# Proteins of human serum in the Triton X-114 aqueous phase captured by nanodiamonds at pH 3

After Triton X-114 phase separation of human serum, the aqueous phase was captured sequentially on nanodiamonds at pH 11 and pH 7. What remained was acidified to pH 3 and captured a third time. The proteins bound in this last step were digested on the particles and analysed by label-free LC-MS/MS.

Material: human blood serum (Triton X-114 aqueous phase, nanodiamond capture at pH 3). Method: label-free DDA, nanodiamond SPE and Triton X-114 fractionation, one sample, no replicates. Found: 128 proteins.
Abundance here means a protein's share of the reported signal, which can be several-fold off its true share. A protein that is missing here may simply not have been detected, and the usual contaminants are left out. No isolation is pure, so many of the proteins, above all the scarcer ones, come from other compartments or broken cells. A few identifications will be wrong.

{"Symbol": "ALB", "Protein name": "Albumin", "Share (%)": 62, "Annotated in": "secreted"}
{"Symbol": "TF", "Protein name": "Serotransferrin", "Share (%)": 6.7, "Annotated in": "secreted"}
{"Symbol": "IGHG1", "Protein name": "Immunoglobulin gamma-1 heavy chain", "Share (%)": 4.5, "Annotated in": "secreted and cell membrane"}
{"Symbol": "APOA1", "Protein name": "Apolipoprotein A-I", "Share (%)": 4, "Annotated in": "secreted"}
{"Symbol": "TTR", "Protein name": "Transthyretin", "Share (%)": 2.1, "Annotated in": "secreted and cytoplasm"}
{"Symbol": "HP", "Protein name": "Haptoglobin", "Share (%)": 1.9, "Annotated in": "secreted"}
{"Symbol": "IGHA1", "Protein name": "Immunoglobulin heavy constant alpha 1", "Share (%)": 1.8, "Annotated in": "secreted and cell membrane"}
{"Symbol": "P0DOX7", "Protein name": "Immunoglobulin kappa light chain", "Share (%)": 1.7, "Annotated in": "secreted and cell membrane"}
{"Symbol": "IGHG2", "Protein name": "Immunoglobulin heavy constant gamma 2", "Share (%)": 1.6, "Annotated in": "secreted and cell membrane"}
{"Symbol": "IGLC3", "Protein name": "Immunoglobulin lambda constant 3", "Share (%)": 1.2, "Annotated in": "secreted and cell membrane"}
{"Symbol": "A2M", "Protein name": "Alpha-2-macroglobulin", "Share (%)": 1.2, "Annotated in": "secreted"}
{"Symbol": "SERPINA1", "Protein name": "Alpha-1-antitrypsin", "Share (%)": 1.2, "Annotated in": "secreted and endoplasmic reticulum"}
{"Symbol": "ITIH2", "Protein name": "Inter-alpha-trypsin inhibitor heavy chain H2", "Share (%)": 0.75, "Annotated in": "secreted"}
{"Symbol": "IGHG3", "Protein name": "Immunoglobulin heavy constant gamma 3", "Share (%)": 0.65, "Annotated in": "secreted and cell membrane"}
{"Symbol": "C3", "Protein name": "Complement C3", "Share (%)": 0.59, "Annotated in": "secreted and cell surface"}
{"Symbol": "APOA4", "Protein name": "Apolipoprotein A-IV", "Share (%)": 0.57, "Annotated in": "secreted"}
{"Symbol": "HPX", "Protein name": "Hemopexin", "Share (%)": 0.52, "Annotated in": "secreted"}
{"Symbol": "GC", "Protein name": "Vitamin D-binding protein", "Share (%)": 0.49, "Annotated in": "secreted"}
{"Symbol": "CLU", "Protein name": "Clusterin", "Share (%)": 0.49, "Annotated in": "secreted and cytoplasm"}
{"Symbol": "CP", "Protein name": "Ceruloplasmin", "Share (%)": 0.43, "Annotated in": "secreted"}
{"Symbol": "IGHG4", "Protein name": "Immunoglobulin heavy constant gamma 4", "Share (%)": 0.32, "Annotated in": "secreted and cell membrane"}
{"Symbol": "HBA1", "Protein name": "Hemoglobin subunit alpha", "Share (%)": 0.32, "Annotated in": ""}
{"Symbol": "APOA2", "Protein name": "Apolipoprotein A-II", "Share (%)": 0.29, "Annotated in": "secreted"}
{"Symbol": "AZGP1", "Protein name": "Zinc-alpha-2-glycoprotein", "Share (%)": 0.27, "Annotated in": "secreted"}
{"Symbol": "ITIH1", "Protein name": "Inter-alpha-trypsin inhibitor heavy chain H1", "Share (%)": 0.27, "Annotated in": "secreted"}
{"Symbol": "CFB", "Protein name": "Complement factor B", "Share (%)": 0.25, "Annotated in": "secreted and cell surface"}
{"Symbol": "HBB", "Protein name": "Hemoglobin subunit beta", "Share (%)": 0.19, "Annotated in": ""}
{"Symbol": "APOB", "Protein name": "Apolipoprotein B-100", "Share (%)": 0.19, "Annotated in": "cytoplasm and secreted"}
{"Symbol": "AHSG", "Protein name": "Alpha-2-HS-glycoprotein", "Share (%)": 0.18, "Annotated in": "secreted"}
{"Symbol": "IGKV2-30", "Protein name": "Immunoglobulin kappa variable 2-30", "Share (%)": 0.18, "Annotated in": "secreted and cell membrane"}
{"Symbol": "SERPINC1", "Protein name": "Antithrombin-III", "Share (%)": 0.15, "Annotated in": "secreted and extracellular space"}
{"Symbol": "AMBP", "Protein name": "Protein AMBP", "Share (%)": 0.15, "Annotated in": "secreted and endoplasmic reticulum"}
{"Symbol": "F2", "Protein name": "Prothrombin", "Share (%)": 0.14, "Annotated in": "secreted and extracellular space"}
{"Symbol": "C4A", "Protein name": "Complement C4-A", "Share (%)": 0.14, "Annotated in": "secreted and synapse"}
{"Symbol": "KNG1", "Protein name": "Kininogen-1", "Share (%)": 0.13, "Annotated in": "secreted and extracellular space"}
{"Symbol": "IGHM", "Protein name": "Immunoglobulin heavy constant mu", "Share (%)": 0.13, "Annotated in": "secreted and cell membrane"}
{"Symbol": "P0DOX2", "Protein name": "Immunoglobulin alpha-2 heavy chain", "Share (%)": 0.13, "Annotated in": "secreted and cell membrane"}
{"Symbol": "IGKV3-15/IGKV3D-7", "Protein name": "Immunoglobulin kappa variable 3-15", "Share (%)": 0.12, "Annotated in": "secreted and cell membrane"}
{"Symbol": "A1BG", "Protein name": "Alpha-1B-glycoprotein", "Share (%)": 0.11, "Annotated in": "secreted"}
{"Symbol": "PLG", "Protein name": "Plasminogen", "Share (%)": 0.11, "Annotated in": "secreted"}
{"Symbol": "C9", "Protein name": "Complement component C9", "Share (%)": 0.11, "Annotated in": "secreted and target cell membrane"}
{"Symbol": "IGKV3-20", "Protein name": "Immunoglobulin kappa variable 3-20", "Share (%)": 0.097, "Annotated in": "secreted and cell membrane"}
{"Symbol": "IGKC", "Protein name": "Immunoglobulin kappa constant", "Share (%)": 0.085, "Annotated in": "secreted and cell membrane"}
{"Symbol": "SERPING1", "Protein name": "Plasma protease C1 inhibitor", "Share (%)": 0.077, "Annotated in": "secreted"}
{"Symbol": "SERPINA3", "Protein name": "Alpha-1-antichymotrypsin", "Share (%)": 0.069, "Annotated in": "secreted"}
{"Symbol": "APOE", "Protein name": "Apolipoprotein E", "Share (%)": 0.062, "Annotated in": "secreted and extracellular space"}
{"Symbol": "SERPINF2", "Protein name": "Alpha-2-antiplasmin", "Share (%)": 0.062, "Annotated in": "secreted"}
{"Symbol": "HSPG2", "Protein name": "Basement membrane-specific heparan sulfate proteoglycan core protein", "Share (%)": 0.06, "Annotated in": "secreted and extracellular space"}
{"Symbol": "HRG", "Protein name": "Histidine-rich glycoprotein", "Share (%)": 0.059, "Annotated in": "secreted"}
{"Symbol": "IGLV1-47/IGLV1-44", "Protein name": "Immunoglobulin lambda variable 1-47", "Share (%)": 0.058, "Annotated in": "secreted and cell membrane"}
{"Symbol": "IGKV3-11/IGKV3D-11", "Protein name": "Immunoglobulin kappa variable 3-11", "Share (%)": 0.056, "Annotated in": "secreted and cell membrane"}
{"Symbol": "LUM", "Protein name": "Lumican", "Share (%)": 0.053, "Annotated in": "secreted and extracellular space"}
{"Symbol": "IGLL5/IGLC1", "Protein name": "Immunoglobulin lambda-1 light chain", "Share (%)": 0.052, "Annotated in": "secreted and cell membrane"}
{"Symbol": "SERPIND1", "Protein name": "Heparin cofactor 2", "Share (%)": 0.044, "Annotated in": ""}
{"Symbol": "PGLYRP2", "Protein name": "N-acetylmuramoyl-L-alanine amidase", "Share (%)": 0.043, "Annotated in": "secreted and membrane"}
{"Symbol": "APOH", "Protein name": "Beta-2-glycoprotein 1", "Share (%)": 0.04, "Annotated in": "secreted"}
{"Symbol": "ORM1", "Protein name": "Alpha-1-acid glycoprotein 1", "Share (%)": 0.039, "Annotated in": "secreted"}
{"Symbol": "LRG1", "Protein name": "Leucine-rich alpha-2-glycoprotein", "Share (%)": 0.037, "Annotated in": "secreted"}
{"Symbol": "CLEC3B", "Protein name": "Tetranectin", "Share (%)": 0.032, "Annotated in": "secreted"}
{"Symbol": "IGHV3-74", "Protein name": "Immunoglobulin heavy variable 3-74", "Share (%)": 0.031, "Annotated in": "secreted and cell membrane"}
{"Symbol": "IGLV3-21/IGLV3-9", "Protein name": "Immunoglobulin lambda variable 3-21", "Share (%)": 0.03, "Annotated in": "secreted and cell membrane"}
{"Symbol": "C6", "Protein name": "Complement component C6", "Share (%)": 0.029, "Annotated in": "secreted and target cell membrane"}
{"Symbol": "APOC3", "Protein name": "Apolipoprotein C-III", "Share (%)": 0.027, "Annotated in": "secreted"}
{"Symbol": "AFM", "Protein name": "Afamin", "Share (%)": 0.027, "Annotated in": "secreted"}
{"Symbol": "IGHV4-38-2/IGHV4-30-4/IGHV4-61/…", "Protein name": "Immunoglobulin heavy variable 4-38-2", "Share (%)": 0.027, "Annotated in": "secreted and cell membrane"}
{"Symbol": "AGT", "Protein name": "Angiotensinogen", "Share (%)": 0.027, "Annotated in": "secreted"}
{"Symbol": "GPX3", "Protein name": "Glutathione peroxidase 3", "Share (%)": 0.027, "Annotated in": "secreted"}
{"Symbol": "IGLV7-43/IGLV7-46", "Protein name": "Immunoglobulin lambda variable 7-43", "Share (%)": 0.026, "Annotated in": "secreted and cell membrane"}
{"Symbol": "S100A9", "Protein name": "Protein S100-A9", "Share (%)": 0.024, "Annotated in": "secreted and cytoplasm"}
{"Symbol": "PON1", "Protein name": "Serum paraoxonase/arylesterase 1", "Share (%)": 0.024, "Annotated in": "secreted and extracellular space"}
{"Symbol": "HABP2", "Protein name": "Factor VII-activating protease", "Share (%)": 0.022, "Annotated in": "secreted"}
{"Symbol": "IGHV3-7/IGHV3-21/IGHV3-48/…", "Protein name": "Immunoglobulin heavy variable 3-7", "Share (%)": 0.02, "Annotated in": "secreted and cell membrane"}
{"Symbol": "F10", "Protein name": "Coagulation factor X", "Share (%)": 0.02, "Annotated in": "secreted"}
{"Symbol": "IGHV3-23", "Protein name": "Immunoglobulin heavy variable 3-23", "Share (%)": 0.019, "Annotated in": "secreted and cell membrane"}
{"Symbol": "IGHV1-18", "Protein name": "Immunoglobulin heavy variable 1-18", "Share (%)": 0.019, "Annotated in": "secreted and cell membrane"}
{"Symbol": "S100A8", "Protein name": "Protein S100-A8", "Share (%)": 0.019, "Annotated in": "secreted and cytoplasm"}
{"Symbol": "IGKV2-24", "Protein name": "Immunoglobulin kappa variable 2-24", "Share (%)": 0.015, "Annotated in": "secreted and cell membrane"}
{"Symbol": "RBP4", "Protein name": "Retinol-binding protein 4", "Share (%)": 0.015, "Annotated in": "secreted"}
{"Symbol": "ITIH3", "Protein name": "Inter-alpha-trypsin inhibitor heavy chain H3", "Share (%)": 0.014, "Annotated in": "secreted"}
{"Symbol": "F9", "Protein name": "Coagulation factor IX", "Share (%)": 0.013, "Annotated in": "secreted"}
{"Symbol": "IGLV1-40", "Protein name": "Immunoglobulin lambda variable 1-40", "Share (%)": 0.012, "Annotated in": "secreted and cell membrane"}
{"Symbol": "IGHV1-3", "Protein name": "Immunoglobulin heavy variable 1-3", "Share (%)": 0.012, "Annotated in": "secreted and cell membrane"}
{"Symbol": "JCHAIN", "Protein name": "Immunoglobulin J chain", "Share (%)": 0.011, "Annotated in": "secreted"}
{"Symbol": "IGKV4-1", "Protein name": "Immunoglobulin kappa variable 4-1", "Share (%)": 0.011, "Annotated in": "secreted and cell membrane"}
{"Symbol": "APOF", "Protein name": "Apolipoprotein F", "Share (%)": 0.01, "Annotated in": "secreted"}
{"Symbol": "IGHV3-49", "Protein name": "Immunoglobulin heavy variable 3-49", "Share (%)": 0.0089, "Annotated in": "secreted and cell membrane"}
{"Symbol": "ORM2", "Protein name": "Alpha-1-acid glycoprotein 2", "Share (%)": 0.0088, "Annotated in": "secreted"}
{"Symbol": "IGHV3-43D/IGHV3-43", "Protein name": "Immunoglobulin heavy variable 3-43D", "Share (%)": 0.0088, "Annotated in": "secreted and cell membrane"}
{"Symbol": "IGHV3-64D", "Protein name": "Immunoglobulin heavy variable 3-64D", "Share (%)": 0.0087, "Annotated in": "secreted and cell membrane"}
{"Symbol": "KLKB1", "Protein name": "Plasma kallikrein", "Share (%)": 0.0082, "Annotated in": "secreted"}
{"Symbol": "ECM1", "Protein name": "Extracellular matrix protein 1", "Share (%)": 0.0078, "Annotated in": "secreted and extracellular space"}
{"Symbol": "APOC2", "Protein name": "Apolipoprotein C-II", "Share (%)": 0.0068, "Annotated in": "secreted"}
{"Symbol": "C4B", "Protein name": "Complement C4-B", "Share (%)": 0.0068, "Annotated in": "secreted and synapse"}
{"Symbol": "IGLV3-10", "Protein name": "Immunoglobulin lambda variable 3-10", "Share (%)": 0.0067, "Annotated in": "secreted and cell membrane"}
{"Symbol": "IGHV3-15", "Protein name": "Immunoglobulin heavy variable 3-15", "Share (%)": 0.0066, "Annotated in": "secreted and cell membrane"}
{"Symbol": "HGFAC", "Protein name": "Hepatocyte growth factor activator serine protease", "Share (%)": 0.0065, "Annotated in": "secreted"}
{"Symbol": "B2M", "Protein name": "Beta-2-microglobulin", "Share (%)": 0.0064, "Annotated in": "secreted and cell surface"}
{"Symbol": "IGLV3-19", "Protein name": "Immunoglobulin lambda variable 3-19", "Share (%)": 0.0063, "Annotated in": "secreted and cell membrane"}
{"Symbol": "FBLN1", "Protein name": "Fibulin-1", "Share (%)": 0.006, "Annotated in": "secreted and extracellular space"}
{"Symbol": "IGKV6D-21", "Protein name": "Immunoglobulin kappa variable 6D-21", "Share (%)": 0.0056, "Annotated in": "secreted and cell membrane"}
{"Symbol": "CFI", "Protein name": "Complement factor I", "Share (%)": 0.0053, "Annotated in": "secreted and extracellular space"}
{"Symbol": "IGFALS", "Protein name": "Insulin-like growth factor-binding protein complex acid labile subunit", "Share (%)": 0.0053, "Annotated in": "secreted and extracellular space"}
{"Symbol": "IGLC7", "Protein name": "Immunoglobulin lambda constant 7", "Share (%)": 0.0052, "Annotated in": "secreted and cell membrane"}
{"Symbol": "IGKV1-33/IGKV1D-33", "Protein name": "Immunoglobulin kappa variable 1-33", "Share (%)": 0.0043, "Annotated in": "secreted and cell membrane"}
{"Symbol": "EFEMP1", "Protein name": "EGF-containing fibulin-like extracellular matrix protein 1", "Share (%)": 0.004, "Annotated in": "secreted and extracellular space"}
{"Symbol": "IGHV3-72", "Protein name": "Immunoglobulin heavy variable 3-72", "Share (%)": 0.0039, "Annotated in": "secreted and cell membrane"}
{"Symbol": "IGHV6-1", "Protein name": "Immunoglobulin heavy variable 6-1", "Share (%)": 0.0036, "Annotated in": "secreted and cell membrane"}
{"Symbol": "IGKV2D-29/IGKV2-29/IGKV2D-26", "Protein name": "Immunoglobulin kappa variable 2D-29", "Share (%)": 0.0034, "Annotated in": "secreted and cell membrane"}
{"Symbol": "CA1", "Protein name": "Carbonic anhydrase 1", "Share (%)": 0.0025, "Annotated in": "cytoplasm"}
{"Symbol": "IGLV3-27", "Protein name": "Immunoglobulin lambda variable 3-27", "Share (%)": 0.0023, "Annotated in": "secreted and cell membrane"}
{"Symbol": "P0DOX3", "Protein name": "Immunoglobulin delta heavy chain", "Share (%)": 0.0022, "Annotated in": "secreted and cell membrane"}
{"Symbol": "HSPB1", "Protein name": "Heat shock protein beta-1", "Share (%)": 0.002, "Annotated in": "cytoplasm and nucleus"}
{"Symbol": "ATRN", "Protein name": "Attractin", "Share (%)": 0.0019, "Annotated in": "cell membrane and secreted"}
{"Symbol": "IGLV4-69", "Protein name": "Immunoglobulin lambda variable 4-69", "Share (%)": 0.0018, "Annotated in": "secreted and cell membrane"}
{"Symbol": "IGHV5-51", "Protein name": "Immunoglobulin heavy variable 5-51", "Share (%)": 0.0017, "Annotated in": "secreted and cell membrane"}
{"Symbol": "SHBG", "Protein name": "Sex hormone-binding globulin", "Share (%)": 0.0015, "Annotated in": "secreted"}
{"Symbol": "SAA1", "Protein name": "Serum amyloid A-1 protein", "Share (%)": 0.0015, "Annotated in": "secreted"}
{"Symbol": "SERPINA4", "Protein name": "Kallistatin", "Share (%)": 0.0015, "Annotated in": "secreted"}
{"Symbol": "GPLD1", "Protein name": "Phosphatidylinositol-glycan-specific phospholipase D", "Share (%)": 0.0014, "Annotated in": "secreted"}
{"Symbol": "LCAT", "Protein name": "Phosphatidylcholine-sterol acyltransferase", "Share (%)": 0.0013, "Annotated in": "secreted"}
{"Symbol": "IGHV3-13", "Protein name": "Immunoglobulin heavy variable 3-13", "Share (%)": 0.0013, "Annotated in": "secreted and cell membrane"}
{"Symbol": "PROC", "Protein name": "Vitamin K-dependent protein C", "Share (%)": 0.0011, "Annotated in": "secreted and Golgi"}
{"Symbol": "SERPINA6", "Protein name": "Corticosteroid-binding globulin", "Share (%)": 0.0011, "Annotated in": "secreted"}
{"Symbol": "SERPINA7", "Protein name": "Thyroxine-binding globulin", "Share (%)": 0.00095, "Annotated in": "secreted"}
{"Symbol": "F13B", "Protein name": "Coagulation factor XIII B chain", "Share (%)": 0.00084, "Annotated in": "secreted"}
{"Symbol": "DSP", "Protein name": "Desmoplakin", "Share (%)": 0.00074, "Annotated in": "cell junction and desmosome"}
{"Symbol": "FETUB", "Protein name": "Fetuin-B", "Share (%)": 0.00065, "Annotated in": "secreted"}
{"Symbol": "CRTAC1", "Protein name": "Cartilage acidic protein 1", "Share (%)": 0.00024, "Annotated in": "secreted and extracellular space"}

Albumin overwhelmingly dominates this fraction, followed by serotransferrin, immunoglobulin G and apolipoprotein A-I. Transthyretin also ranks high. The acidic capture step therefore collects much of the serum's most abundant protein that passed through the earlier captures.